Glyoxalase family protein (MSMEG_5827), Mycolicibacterium smegmatis

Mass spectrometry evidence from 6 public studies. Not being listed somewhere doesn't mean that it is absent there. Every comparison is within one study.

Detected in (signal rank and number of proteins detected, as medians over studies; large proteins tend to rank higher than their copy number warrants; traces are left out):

* cultured cells [no. 710 of 3100 (6 studies, 200 to 2400)]

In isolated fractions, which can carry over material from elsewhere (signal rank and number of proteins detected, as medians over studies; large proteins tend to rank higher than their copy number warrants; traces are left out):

* cultured cells, ribosomes [no. 920 of 3100 (1 study)]

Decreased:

* ΔaltRP deletion vs ΔaltRP complemented with the altRP operon, zinc-limited, in cell lysates of Mycolicibacterium smegmatis mc2155 cultured in Sauton's medium without zinc supplementation: 7.9× (n=5)
* ΔaltRP deletion vs ΔaltRP complemented with the altRP operon, zinc-limited, in ribosomes purified by sucrose cushion from Mycolicibacterium smegmatis mc2155 cultured in Sauton's medium without zinc supplementation: 7.6× (n=5)